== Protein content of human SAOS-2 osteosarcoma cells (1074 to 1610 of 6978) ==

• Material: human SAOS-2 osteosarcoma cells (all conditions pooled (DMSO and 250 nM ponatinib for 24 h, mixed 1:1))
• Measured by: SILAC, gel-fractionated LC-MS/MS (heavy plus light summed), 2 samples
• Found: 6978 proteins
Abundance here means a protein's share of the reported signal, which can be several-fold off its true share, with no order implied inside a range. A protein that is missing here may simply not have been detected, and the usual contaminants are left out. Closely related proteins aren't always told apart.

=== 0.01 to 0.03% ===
gene_name	accession
AAK1	Q2M2I8
AASDHPPT	Q9NRN7
AASS	Q9UDR5
ABCB6	Q9NP58
ABCF3	Q9NUQ8
ACAA1	P09110
ACBD3	Q9H3P7
ACIN1	Q9UKV3
ACO1	P21399
ACOT13	Q9NPJ3
ACOT9	Q9Y305
ACSL1	P33121
ACTR1A	P61163
ADD1	P35611
ADNP	Q9H2P0
ADPRS	Q9NX46
AIP	O00170
AK3	Q9UIJ7
AKAP9	Q99996
ALDH1L1	O75891
ALDH1L2	Q3SY69
ALDH7A1	P49419
ANKEF1	Q9NU02
ANKFY1	Q9P2R3
ANLN	Q9NQW6
AP1M1	Q9BXS5
APOL2	Q9BQE5
ARF5	P84085
ARF6	P62330
ARHGAP17	Q68EM7
ARHGEF7	Q14155
ARL1	P40616
ARL2	P36404
ARL3	P36405
ARL8B	Q9NVJ2
ARMT1	Q9H993
ARPC5L	Q9BPX5
ASCC3	Q8N3C0
ASMTL	O95671
ATG3	Q9NT62
ATG5	Q9H1Y0
ATG9A	Q7Z3C6
ATL2	Q8NHH9
ATP13A1	Q9HD20
ATP1B1	P05026
ATP2B4	P23634
ATP5F1D	P30049
ATP5ME	P56385
B2M	P61769
BAG6	P46379
BAIAP2	Q9UQB8
BANF1	O75531
BASP1	P80723
BCAR1	P56945
BCKDHA	P12694
BICD2	Q8TD16
BIN1	O00499
BIRC6	Q9NR09
BOLA2	Q9H3K6
BZW2	Q9Y6E2
CAB39	Q9Y376
CADM1	Q9BY67
CALD1	Q05682
CAND2	O75155
CAST	P20810
CBR3	O75828
CCAR1	Q8IX12
CCDC6	Q16204
CD151	P48509
CD44	P16070
CD59	P13987
CD81	P60033
CD99	P14209
CDC73	Q6P1J9
CDK2	P24941
CDK5RAP3	Q96JB5
CDV3	Q9UKY7
CEBPZ	Q03701
CENPF	P49454
CERS2	Q96G23
CHCHD3	Q9NX63
CHERP	Q8IWX8
CHMP4B	Q9H444
CIP2A	Q8TCG1
CIRBP	Q14011
CISD2	Q8N5K1
CLGN	O14967
CLINT1	Q14677
CLIP1	P30622
CLPX	O76031
CLUH	O75153
COL1A2	P08123
COL6A2	P12110
COL7A1	Q02388
COPS3	Q9UNS2
COPS5	Q92905
COPS6	Q7L5N1
COPS7A	Q9UBW8
COPZ1	P61923
COX5A	P20674
CPNE3	O75131
CPSF1	Q10570
CPSF7	Q8N684
CRAT	P43155
CRKL	P46109
CRTAP	O75718
CRYBG1	Q9Y4K1
CSNK2A2	P19784
CSNK2B	P67870
CTH	P32929
CTHRC1	Q96CG8
CUL2	Q13617
CUL5	Q93034
CUTA	O60888
CYB5B	O43169
CYB5R1	Q9UHQ9
DAP3	P51398
DAPK1	P53355
DARS2	Q6PI48
DBI	P07108
DBT	P11182
DCTN3	O75935
DCTN4	Q9UJW0
DDX21	Q9NR30
DERL1	Q9BUN8
DHX36	Q9H2U1
DIABLO	Q9NR28
DIAPH3	Q9NSV4
DKC1	O60832
DNAJB1	P25685
DNAJB11	Q9UBS4
DNPEP	Q9ULA0
DPH5	Q9H2P9
DPP7	Q9UHL4
DPYSL2	Q16555
DPYSL4	O14531
DRG1	Q9Y295
DYNLRB1	Q9NP97
EBP	Q15125
ECI1	P42126
ECI2	O75521
EDF1	O60869
EEF1E1	O43324
EFL1	Q7Z2Z2
EIF2AK2	P19525
EIF2B1	Q14232
EIF2B3	Q9NR50
EIF2B5	Q13144
EIF3J	O75822
EIF4E	P06730
ENO2	P09104
ENOPH1	Q9UHY7
EPHB2	P29323
EPM2AIP1	Q7L775
EPS15	P42566
EPS15L1	Q9UBC2
ESYT2	A0FGR8
EWSR1	Q01844
EXOC2	Q96KP1
EXOC4	Q96A65
EXOC7	Q9UPT5
FAF1	Q9UNN5
FAF2	Q96CS3
FAHD2A/FAHD2B	Q96GK7
FAM114A1	Q8IWE2
FAM120A	Q9NZB2
FAM162A	Q96A26
FAM3C	Q92520
FAM91A1	Q658Y4
FAM98A	Q8NCA5
FAU	P62861
FHL1	Q13642
FHOD1	Q9Y613
FIS1	Q9Y3D6
FKBP2	P26885
FKBP5	Q13451
FKBP7	Q9Y680
FN3KRP	Q9HA64
FNBP1L	Q5T0N5
FRYL	O94915
FTSJ3	Q8IY81
FUBP3	Q96I24
FXR2	P51116
GALNT2	Q10471
GCLM	P48507
GEMIN5	Q8TEQ6
GLOD4	Q9HC38
GMFB	P60983
GMPPA	Q96IJ6
GMPPB	Q9Y5P6
GNA13	Q14344
GNAS	P63092
GNG12	Q9UBI6
GNL1	P36915
GNPDA2	Q8TDQ7
GNPNAT1	Q96EK6
GOLGA3	Q08378
GOLGA4	Q13439
GOLIM4	O00461
GORASP2	Q9H8Y8
GPD1L	Q8N335
GPKOW	Q92917
GPX4	P36969
GPX8	Q8TED1
GRPEL1	Q9HAV7
GRSF1	Q12849
GRWD1	Q9BQ67
GSR	P00390
GSTK1	Q9Y2Q3
GTF2F2	P13984
GTF3C3	Q9Y5Q9
GTF3C5	Q9Y5Q8
GTPBP4	Q9BZE4
H1-5	P16401
HDAC1	Q13547
HEATR3	Q7Z4Q2
HEBP1	Q9NRV9
HLTF	Q14527
HMGB3	O15347
HNRNPF	P52597
HNRNPH3	P31942
HNRNPLL	Q8WVV9
HOOK3	Q86VS8
HSD17B11	Q8NBQ5
HSDL2	Q6YN16
HSPA13	P48723
HSPA14	Q0VDF9
HTT	P42858
IFT25	Q9Y547
ILK	Q13418
ILKAP	Q9H0C8
IMPDH1	P20839
INF2	Q27J81
INPPL1	O15357
INTS3	Q68E01
IPO11	Q9UI26
IPO8	O15397
IQGAP3	Q86VI3
ITCH	Q96J02
ITPA	Q9BY32
JMJD6	Q6NYC1
KIDINS220	Q9ULH0
KIF2C	Q99661
KIF4A	O95239
KIFC1	Q9BW19
KPNA1	P52294
KPNA6	O60684
KYAT3	Q6YP21
LACTB	P83111
LACTB2	Q53H82
LAMC1	P11047
LARP1	Q6PKG0
LEMD2	Q8NC56
LIX1L	Q8IVB5
LMF2	Q9BU23
LRRFIP1	Q32MZ4
M6PR	P20645
MAD2L1	Q13257
MAN1B1	Q9UKM7
MAN2C1	Q9NTJ4
MAP2K1	Q02750
MCTS1	Q9ULC4
MESD	Q14696
MIA3	Q5JRA6
MME	P08473
MMP14	P50281
MMUT	P22033
MON2	Q7Z3U7
MPST	P25325
MRE11	P49959
MRPL12	B4DLN1
MRPL37	Q9BZE1
MRPS7	Q9Y2R9
MTDH	Q86UE4
MVD	P53602
MYBBP1A	Q9BQG0
MYO1E	Q12965
MYO5A	Q9Y4I1
NAA10	P41227
NAA25	Q14CX7
NAE1	Q13564
NAXE	Q8NCW5
NCAM1	P13591
NCSTN	Q92542
NDUFA13	Q9P0J0
NDUFA6	P56556
NDUFB10	O96000
NDUFS2	O75306
NELFCD	Q8IXH7
NEMF	O60524
NIPSNAP1	Q9BPW8
NLN	Q9BYT8
NMD3	Q96D46
NME1	P15531
NMT1	P30419
NNT	Q13423
NOC2L	Q9Y3T9
NOC3L	Q8WTT2
NOP2	P46087
NOP56	O00567
NOP58	Q9Y2X3
NPC1	O15118
NT5DC1	Q5TFE4
NUCB2	P80303
NUDCD1	Q96RS6
NUP153	P49790
NUP50	Q9UKX7
NUP54	Q7Z3B4
NUP62	P37198
NUP88	Q99567
OCIAD2	Q56VL3
OGA	O60502
OGFR	Q9NZT2
OSBP	P22059
OSBPL9	Q96SU4
PABPC4	Q13310
PAFAH1B3	Q15102
PALM2AKAP2	Q9Y2D5
PAPSS1	O43252
PARP14	Q460N5
PARP9	Q8IXQ6
PCYT2	Q99447
PDAP1	Q13442
PDCD10	Q9BUL8
PDE1C	Q14123
PDLIM1	O00151
PDXDC1	Q6P996
PELO	Q9BRX2
PELP1	Q8IZL8
PFDN2	Q9UHV9
PFDN5	Q99471
PIN1	Q13526
PIR	O00625
PLS1	Q14651
PLXNB2	O15031
PMPCA	Q10713
PNN	Q9H307
POGLUT3	Q7Z4H8
POLA1	P09884
POLD1	P28340
POLR2B	P30876
POLR2H	P52434
PPA2	Q9H2U2
PPAT	Q06203
PPIC	P45877
PPID	Q08752
PPP1CA	P62136
PPP1R7	Q15435
PPP2R5D	Q14738
PPP3CA	Q08209
PPP4R1	Q8TF05
PPP6C	O00743
PPP6R1	Q9UPN7
PPP6R3	Q5H9R7
PRIM2	P49643
PRKAA1	Q13131
PRKAG1	P54619
PRPF31	Q8WWY3
PRPSAP1	Q14558
PRRC2C	Q9Y520
PSMB8	P28062
PSMD9	O00233
PSME3	P61289
PTCD3	Q96EY7
PTGFRN	Q9P2B2
PTGR1	Q14914
PTMA	P06454
PTPN11	Q06124
PTRH2	Q9Y3E5
PUS7	Q96PZ0
PYCR2	Q96C36
QKI	Q96PU8
QNG1	Q5T6V5
RAB13	P51153
RAB23	Q9ULC3
RAB32	Q13637
RAB3GAP1	Q15042
RAB3GAP2	Q9H2M9
RAB5C	P51148
RAB6A	P20340
RABGAP1	Q9Y3P9
RAC1	P63000
RAD21	O60216
RAD50	Q92878
RANBP2	P49792
RBM12	Q9NTZ6
RBM39	Q14498
RCC1	P18754
RCN2	Q14257
RER1	O15258
RFC2	P35250
RFC4	P35249
RFC5	P40937
RHEB	Q15382
RMDN3	Q96TC7
RNF213	Q63HN8
ROCK2	O75116
RPA2	P15927
RPA3	P35244
RPL26	P61254
RPL29	P47914
RPL37A	P61513
RPS27	P42677
RPS6KA1	Q15418
RRP12	Q5JTH9
RRP1B	Q14684
RSL1D1	O76021
S100A13	Q99584
SACS	Q9NZJ4
SAMM50	Q9Y512
SAR1A	Q9NR31
SARNP	P82979
SART1	O43290
SCPEP1	Q9HB40
SDF4	Q9BRK5
SDHB	P21912
SEC16A	O15027
SEC61B	P60468
SEL1L	Q9UBV2
SERPINB1	P30740
SETX	Q7Z333
SFXN3	Q9BWM7
SGPL1	O95470
SGTA	O43765
SH3GL1	Q99961
SH3GLB1	Q9Y371
SKP1	P63208
SLC25A4	P12235
SLC7A5	Q01650
SLIRP	Q9GZT3
SLK	Q9H2G2
SMARCA4	P51532
SMARCC2	Q8TAQ2
SMARCD2	Q92925
SNRPE	P62304
SNX1	Q13596
SNX27	Q96L92
SNX6	Q9UNH7
SNX7	Q9UNH6
SOAT1	P35610
SORD	Q00796
SPART	Q8N0X7
SPCS3	P61009
SPECC1L	Q69YQ0
SPR	P35270
SQLE	Q14534
SQSTM1	Q13501
SRM	P19623
SRP9	P49458
SRRM2	Q9UQ35
SRSF3	P84103
SRSF7	Q16629
STOML2	Q9UJZ1
STX12	Q86Y82
STXBP1	P61764
SUCLA2	Q9P2R7
SUCLG1	P53597
SUGP2	Q8IX01
SUMO2	P61956
SUPT5H	O00267
SYMPK	Q92797
TANC2	Q9HCD6
TARDBP	Q13148
TATDN1	Q6P1N9
TBC1D5	Q92609
TBL1XR1	Q9BZK7
TBRG4	Q969Z0
TCERG1	O14776
TCOF1	Q13428
TES	Q9UGI8
TEX10	Q9NXF1
TFG	Q92734
TIMM44	O43615
TIPRL	O75663
TKFC	Q3LXA3
TM9SF2	Q99805
TMOD3	Q9NYL9
TNKS1BP1	Q9C0C2
TNPO2	O14787
TOM1	O60784
TOM1L2	Q6ZVM7
TOMM34	Q15785
TOMM70	O94826
TOR1AIP1	Q5JTV8
TPM4	P67936
TPX2	Q9ULW0
TRAPPC3	O43617
TRAPPC5	Q8IUR0
TRIM4	Q9C037
TRMT112	Q9UI30
TSFM	P43897
TSR1	Q2NL82
TUBA1C	Q9BQE3
TUBB3	Q13509
TUBB8	Q3ZCM7
TUBG1/TUBG2	P23258
TUBGCP2	Q9BSJ2
TUBGCP3	Q96CW5
TWF1	Q12792
TWF2	Q6IBS0
U2AF1	Q01081
UAP1	Q16222
UAP1L1	Q3KQV9
UBE2H	P62256
UBE3C	Q15386
UBQLN1	Q9UMX0
UBXN1	Q04323
UFM1	P61960
UHRF1	Q96T88
UQCRB	P14927
USP10	Q14694
USP11	P51784
USP13	Q92995
USP15	Q9Y4E8
USP24	Q9UPU5
VAMP7	P51809
VASN	Q6EMK4
VASP	P50552
VAV2	P52735
VDAC2	P45880
VPS26A	O75436
VPS35L	Q7Z3J2
VPS45	Q9NRW7
VTA1	Q9NP79
WASHC4	Q2M389
WASHC5	Q12768
WBP11	Q9Y2W2
WDR11	Q9BZH6
WDR77	Q9BQA1
WDR82	Q6UXN9
ZC3H15	Q8WU90
ZC3HAV1	Q7Z2W4
ZC3HAV1L	Q96H79
ZMPSTE24	O75844
ZNF207	O43670
ZNF512	Q96ME7
ZW10	O43264